# Macaca fascicularis LASP1 – LIM and SH3 domain protein 1

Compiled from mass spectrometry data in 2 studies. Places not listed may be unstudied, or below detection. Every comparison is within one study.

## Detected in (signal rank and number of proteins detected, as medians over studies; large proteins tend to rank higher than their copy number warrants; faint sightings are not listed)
- cerebral cortex; no. 520 of 5300 (1 study)
- spinal cord; no. 1300 of 5200 (1 study)

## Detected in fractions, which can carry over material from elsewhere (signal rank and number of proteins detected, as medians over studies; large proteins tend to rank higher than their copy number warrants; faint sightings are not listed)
- cerebral cortex, synaptosomes; no. 240 of 7900 (1 study)